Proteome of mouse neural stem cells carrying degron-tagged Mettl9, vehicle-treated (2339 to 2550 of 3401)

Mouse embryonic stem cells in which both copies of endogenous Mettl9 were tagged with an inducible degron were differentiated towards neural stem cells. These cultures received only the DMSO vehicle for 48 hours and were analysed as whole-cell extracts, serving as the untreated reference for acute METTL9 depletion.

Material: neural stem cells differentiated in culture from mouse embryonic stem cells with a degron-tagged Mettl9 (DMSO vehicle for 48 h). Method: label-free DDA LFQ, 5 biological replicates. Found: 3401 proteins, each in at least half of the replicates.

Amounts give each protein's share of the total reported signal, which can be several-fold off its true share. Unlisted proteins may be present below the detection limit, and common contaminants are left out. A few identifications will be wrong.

• Ddx49 – Probable ATP-dependent RNA helicase DDX49	35 ppm
• Cdk12 – Cyclin-dependent kinase 12	35 ppm
• Baiap2 – BAR/IMD domain-containing adapter protein 2	35 ppm
• Clpx – ATP-dependent clpX-like chaperone, mitochondrial	35 ppm
• Commd1 – COMM domain-containing protein 1	35 ppm
• Csk – Tyrosine-protein kinase CSK	34 ppm
• Cbfb – Core-binding factor subunit beta	34 ppm
• Ccdc167 – Coiled-coil domain-containing protein 167	34 ppm
• Otud4 – OTU domain-containing protein 4	34 ppm
• Yme1l1 – ATP-dependent zinc metalloprotease YME1L1	34 ppm
• Coasy – Bifunctional coenzyme A synthase	34 ppm
• Cog6 – Conserved oligomeric Golgi complex subunit 6	34 ppm
• Ccdc25 – Coiled-coil domain-containing protein 25	34 ppm
• Klc2 – Kinesin light chain 2	34 ppm
• Ubp1/Tfcp2 – Upstream-binding protein 1	34 ppm
• Strn3 – Striatin-3	34 ppm
• Camsap3 – Calmodulin-regulated spectrin-associated protein 3	34 ppm
• Psmg4 – Proteasome assembly chaperone 4	34 ppm, found in 4 of 5
• Ythdf1 – YTH domain-containing family protein 1	34 ppm
• Pnpt1 – Polyribonucleotide nucleotidyltransferase 1, mitochondrial	34 ppm
• Ptprf – Receptor-type tyrosine-protein phosphatase F	34 ppm
• Slc39a10 – Zinc transporter ZIP10	34 ppm
• Dnajc24 – DnaJ homolog subfamily C member 24	34 ppm
• Hikeshi – Protein Hikeshi	34 ppm
• Vta1 – Vacuolar protein sorting-associated protein VTA1 homolog	34 ppm
• Elp4 – Elongator complex protein 4	34 ppm
• Imp4 – U3 small nucleolar ribonucleoprotein protein IMP4	34 ppm
• Fam162a – Protein FAM162A	33 ppm
• Hspbap1 – HSPB1-associated protein 1	33 ppm
• Wdr3 – WD repeat-containing protein 3	33 ppm
• Asph – Aspartyl/asparaginyl beta-hydroxylase	33 ppm
• Dnm2 – Dynamin-2	33 ppm
• Adi1 – Acireductone dioxygenase	33 ppm
• Tmem165 – Putative divalent cation/proton antiporter TMEM165	33 ppm
• Gulp1 – PTB domain-containing engulfment adapter protein 1	33 ppm
• Gbe1 – 1,4-alpha-glucan-branching enzyme	33 ppm
• Frg1 – Protein FRG1	33 ppm
• Cstf2t – Cleavage stimulation factor subunit 2 tau variant	33 ppm
• Bud31 – Protein BUD31 homolog	33 ppm
• Ago2 – Protein argonaute-2	33 ppm
• Dpp9 – Dipeptidyl peptidase 9	33 ppm
• Gtf2f1 – General transcription factor IIF subunit 1	33 ppm
• Aaas – Aladin	33 ppm
• Nup188 – Nucleoporin NUP188	33 ppm
• Mogs – Mannosyl-oligosaccharide glucosidase	33 ppm
• Czib – CXXC motif containing zinc binding protein	33 ppm
• Crot – Peroxisomal carnitine O-octanoyltransferase	33 ppm
• Znf462 – Zinc finger protein 462	33 ppm
• Eml4 – Echinoderm microtubule-associated protein-like 4	33 ppm
• Pih1d1 – PIH1 domain-containing protein 1	33 ppm
• Zmpste24 – CAAX prenyl protease 1 homolog	33 ppm, found in 4 of 5
• Lamb1 – Laminin subunit beta-1	33 ppm
• Stxbp1 – Syntaxin-binding protein 1	33 ppm
• Dnajc3 – DnaJ homolog subfamily C member 3	33 ppm
• Gins4 – DNA replication complex GINS protein SLD5	33 ppm
• Scrn2 – Secernin-2	33 ppm
• Gdpd1 – Lysophospholipase D GDPD1	33 ppm
• Degs1 – Sphingolipid delta(4)-desaturase DES1	33 ppm
• Utp4 – U3 small nucleolar RNA-associated protein 4 homolog	33 ppm
• Sh3glb2 – Endophilin-B2	33 ppm
• Pdzd11 – PDZ domain-containing protein 11	33 ppm
• Emg1 – Ribosomal RNA small subunit methyltransferase NEP1	33 ppm
• Mrpl50 – Large ribosomal subunit protein mL50	32 ppm
• Golph3 – Golgi phosphoprotein 3	32 ppm
• Bag2 – BAG family molecular chaperone regulator 2	32 ppm
• Znf280d – Zinc finger protein 280D	32 ppm
• Plod2 – Procollagen-lysine,2-oxoglutarate 5-dioxygenase 2	32 ppm
• Gaa – Lysosomal alpha-glucosidase	32 ppm
• Ndufs2 – NADH dehydrogenase [ubiquinone] iron-sulfur protein 2, mitochondrial	32 ppm
• Dlg3 – Disks large homolog 3	32 ppm
• Scly – Selenocysteine lyase	32 ppm
• Rcl1 – RNA 3'-terminal phosphate cyclase-like protein	32 ppm
• Ndufs7 – NADH dehydrogenase [ubiquinone] iron-sulfur protein 7, mitochondrial	32 ppm
• Pinx1 – PIN2/TERF1-interacting telomerase inhibitor 1	32 ppm
• Scaf11 – SR-related CTD-associated factor 11	32 ppm
• Epm2aip1 – EPM2A-interacting protein 1	32 ppm
• Rnf40 – E3 ubiquitin-protein ligase BRE1B	32 ppm
• Mphosph10 – U3 small nucleolar ribonucleoprotein protein MPP10	32 ppm
• Nemf – Ribosome quality control complex subunit NEMF	32 ppm
• Hbs1l – HBS1-like protein	32 ppm
• Sptlc1 – Serine palmitoyltransferase 1	32 ppm
• Mylk – Myosin light chain kinase, smooth muscle	32 ppm
• Anxa4 – Annexin A4	32 ppm
• Ndn – Necdin	32 ppm
• Ppwd1 – Peptidylprolyl isomerase domain and WD repeat-containing protein 1	32 ppm
• Dctn6 – Dynactin subunit 6	32 ppm, found in 4 of 5
• Kif20a – Kinesin-like protein KIF20A	32 ppm
• Atp6v1c1 – V-type proton ATPase subunit C 1	32 ppm
• Slc12a7 – Solute carrier family 12 member 7	32 ppm
• Nubp2 – Cytosolic Fe-S cluster assembly factor NUBP2	32 ppm
• Znf593 – Zinc finger protein 593	32 ppm
• Sdf4 – 45 kDa calcium-binding protein	32 ppm
• Nnt – NAD(P) transhydrogenase, mitochondrial	31 ppm
• Tpm2 – Tropomyosin beta chain	31 ppm
• Ankfy1 – Rabankyrin-5	31 ppm
• Natd1 – Protein NATD1	31 ppm
• Ehmt2 – Histone-lysine N-methyltransferase EHMT2	31 ppm, found in 3 of 5
• Dimt1 – Dimethyladenosine transferase	31 ppm
• Wdr48 – WD repeat-containing protein 48	31 ppm
• Acads – Short-chain specific acyl-CoA dehydrogenase, mitochondrial	31 ppm
• L1td1 – LINE-1 type transposase domain-containing protein 1	31 ppm
• Psph – Phosphoserine phosphatase	31 ppm
• Nqo2 – Ribosyldihydronicotinamide dehydrogenase [quinone]	31 ppm
• Ajuba – LIM domain-containing protein ajuba	31 ppm
• Fn3krp – Ketosamine-3-kinase	31 ppm
• Man2a1 – Alpha-mannosidase 2	31 ppm
• Gtse1 – G2 and S phase-expressed protein 1	31 ppm
• Prkar2a – cAMP-dependent protein kinase type II-alpha regulatory subunit	31 ppm
• Aip – AH receptor-interacting protein	31 ppm
• Gfus – GDP-L-fucose synthase	31 ppm
• Cdc42bpb – Serine/threonine-protein kinase MRCK beta	31 ppm
• Usp15 – Ubiquitin carboxyl-terminal hydrolase 15	31 ppm
• Anapc7 – Anaphase-promoting complex subunit 7	31 ppm
• Ntmt1 – N-terminal Xaa-Pro-Lys N-methyltransferase 1	31 ppm
• Cetn3 – Centrin-3	31 ppm
• Bag1 – BAG family molecular chaperone regulator 1	31 ppm
• Mff – Mitochondrial fission factor	31 ppm
• Dach1 – Dachshund homolog 1	30 ppm
• Dlgap4 – Disks large-associated protein 4	30 ppm
• Pdk3 – [Pyruvate dehydrogenase (acetyl-transferring)] kinase isozyme 3, mitochondrial	30 ppm
• Rbpj – Recombining binding protein suppressor of hairless	30 ppm
• Flii – Protein flightless-1 homolog	30 ppm
• Dnajc5 – DnaJ homolog subfamily C member 5	30 ppm
• Dpf2 – Zinc finger protein ubi-d4	30 ppm
• Palm – Paralemmin-1	30 ppm
• Usp4 – Ubiquitin carboxyl-terminal hydrolase 4	30 ppm
• Rraga/Rragb – Ras-related GTP-binding protein A	30 ppm, found in 4 of 5
• Hmmr – Hyaluronan mediated motility receptor	30 ppm
• Prkar2b – cAMP-dependent protein kinase type II-beta regulatory subunit	30 ppm
• Trim33 – E3 ubiquitin-protein ligase TRIM33	30 ppm
• Tbc1d13 – TBC1 domain family member 13	30 ppm
• Enoph1 – Enolase-phosphatase E1	30 ppm
• Pc – Pyruvate carboxylase, mitochondrial	30 ppm
• Lin28b – Protein lin-28 homolog B	30 ppm
• Pus1 – Pseudouridylate synthase 1 homolog	30 ppm
• Smarcad1 – SWI/SNF-related matrix-associated actin-dependent regulator of chromatin subfamily A containing DEAD/H box 1	30 ppm
• Ccnt1 – Cyclin-T1	30 ppm
• Actr10 – Actin-related protein 10	30 ppm
• Swap70 – Switch-associated protein 70	30 ppm
• Snx27 – Sorting nexin-27	30 ppm
• Mmgt1 – ER membrane protein complex subunit 5	30 ppm
• Kif5c – Kinesin heavy chain isoform 5C	30 ppm
• Stk38 – Serine/threonine-protein kinase 38	30 ppm
• Akr1e2 – 1,5-anhydro-D-fructose reductase	30 ppm
• Gclc – Glutamate--cysteine ligase catalytic subunit	30 ppm
• Stam2 – Signal transducing adapter molecule 2	30 ppm
• Tuba4a – Tubulin alpha-4A chain	30 ppm
• Cluh – Clustered mitochondria protein homolog	30 ppm
• Mrpl40 – Large ribosomal subunit protein mL40	30 ppm
• Fbxo22 – F-box only protein 22	30 ppm
• Ints9 – Integrator complex subunit 9	30 ppm
• Armc1 – Armadillo repeat-containing protein 1	30 ppm
• Nom1 – Nucleolar MIF4G domain-containing protein 1	30 ppm
• Ap1s1 – AP-1 complex subunit sigma-1A	30 ppm
• Dhx38 – Pre-mRNA-splicing factor ATP-dependent RNA helicase PRP16	30 ppm
• Gpx4 – Phospholipid hydroperoxide glutathione peroxidase GPX4	29 ppm
• Dpm1 – Dolichol-phosphate mannosyltransferase subunit 1	29 ppm
• Noc4l – Nucleolar complex protein 4 homolog	29 ppm
• Septin3 – Neuronal-specific septin-3	29 ppm
• Med4 – Mediator of RNA polymerase II transcription subunit 4	29 ppm
• Tbc1d15 – TBC1 domain family member 15	29 ppm
• Impdh1 – Inosine-5'-monophosphate dehydrogenase 1	29 ppm
• Lman2l – VIP36-like protein	29 ppm
• Gnl1 – Guanine nucleotide-binding protein-like 1	29 ppm
• Ttc27 – Tetratricopeptide repeat protein 27	29 ppm
• Gatd3 – Glutamine amidotransferase-like class 1 domain-containing protein 3, mitochondrial	29 ppm
• Gtf3c1 – General transcription factor 3C polypeptide 1	29 ppm
• Mrps30 – Large ribosomal subunit protein mL65	29 ppm
• Polr2j – DNA-directed RNA polymerase II subunit RPB11	29 ppm
• Usp19 – Ubiquitin carboxyl-terminal hydrolase 19	29 ppm
• Fam91a1 – Protein FAM91A1	29 ppm
• Ncln – BOS complex subunit NCLN	29 ppm
• Nefl – Neurofilament light polypeptide	29 ppm
• Wtap – Pre-mRNA-splicing regulator WTAP	29 ppm
• Prkci – Protein kinase C iota type	29 ppm
• Gfpt1/Gfpt2 – Glutamine--fructose-6-phosphate aminotransferase [isomerizing] 1	29 ppm
• Cdkn2aip – CDKN2A-interacting protein	29 ppm
• Polr1a – DNA-directed RNA polymerase I subunit RPA1	29 ppm
• Trrap – Transformation/transcription domain-associated protein	29 ppm
• Stau1 – Double-stranded RNA-binding protein Staufen homolog 1	29 ppm
• Sumf2 – Inactive C-alpha-formylglycine-generating enzyme 2	29 ppm
• Echdc1 – Ethylmalonyl-CoA decarboxylase	29 ppm
• Cdc27 – Cell division cycle protein 27 homolog	29 ppm
• Homer3 – Homer protein homolog 3	29 ppm
• Ak4 – Adenylate kinase 4, mitochondrial	29 ppm
• Nck1/Nck2 – SH2/SH3 adapter protein Nck1	29 ppm
• Crebbp – Histone lysine acetyltransferase CREBBP	29 ppm
• Taf7 – Transcription initiation factor TFIID subunit 7	29 ppm
• Add3 – Gamma-adducin	29 ppm
• Trmt6 – tRNA (adenine(58)-N(1))-methyltransferase non-catalytic subunit TRM6	29 ppm
• Gipc1 – PDZ domain-containing protein GIPC1	29 ppm
• Sigmar1 – Sigma non-opioid intracellular receptor 1	29 ppm
• Eif2b4 – Translation initiation factor eIF2B subunit delta	28 ppm
• Zc3h11a – Zinc finger CCCH domain-containing protein 11A	28 ppm
• Epb41l5 – Band 4.1-like protein 5	28 ppm
• Tpd52 – Tumor protein D52	28 ppm
• Mrpl37 – Large ribosomal subunit protein mL37	28 ppm
• Utp20 – Small subunit processome component 20 homolog	28 ppm
• Nipsnap2 – Protein NipSnap homolog 2	28 ppm, found in 3 of 5
• Scamp1 – Secretory carrier-associated membrane protein 1	28 ppm
• Pole3 – DNA polymerase epsilon subunit 3	28 ppm
• Cep170 – Centrosomal protein of 170 kDa	28 ppm, found in 4 of 5
• Gabpa – GA-binding protein alpha chain	28 ppm
• Rrp1b – Ribosomal RNA processing protein 1 homolog B	28 ppm
• Mrpl49 – Large ribosomal subunit protein mL49	28 ppm
• Topbp1 – DNA topoisomerase 2-binding protein 1	28 ppm
• Iqgap3 – IQ motif containing GTPase activating protein 3	28 ppm, found in 4 of 5
• Nelfb – Negative elongation factor B	28 ppm
• Mrps15 – Small ribosomal subunit protein uS15m	28 ppm
• Rbm6 – RNA binding motif protein 6	28 ppm
• Dhx37 – DEAH (Asp-Glu-Ala-His) box polypeptide 37	28 ppm
• Ltv1 – Protein LTV1 homolog	28 ppm